## Mitochondrial dicarboxylate carrier (AC139530.2) in Homo sapiens

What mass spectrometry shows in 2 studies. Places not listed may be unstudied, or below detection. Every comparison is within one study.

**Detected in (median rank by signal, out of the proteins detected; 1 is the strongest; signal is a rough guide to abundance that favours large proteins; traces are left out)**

  right atrium  no. 920 of 5300 (1 study)
  left atrium  no. 960 of 5300 (1 study)

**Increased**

  long-term endurance training vs untrained, in men [vastus lateralis skeletal muscle of adult men]: 1.4× (n=9)